Title: AaeL_AAEL000321 (Acetyl-coenzyme A synthetase), Aedes aegypti [Q16EU8]

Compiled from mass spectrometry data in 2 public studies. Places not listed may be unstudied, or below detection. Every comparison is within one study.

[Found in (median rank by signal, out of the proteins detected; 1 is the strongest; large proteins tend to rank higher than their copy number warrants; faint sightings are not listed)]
Aag-2 cells: #340 of 1400 (1 study)
Aag-2 cells (Aedes aegypti with Chikungunya virus): #330 of 1300 (1 study)

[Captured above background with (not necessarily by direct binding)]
anti-V5 pull-downs from Aedes aegypti AF5 cells stably expressing a V5-tagged protein; V5-ZIKV anchored capsid AC pull-down vs V5-eGFP pull-down: quantified only in capsid AC (n=3)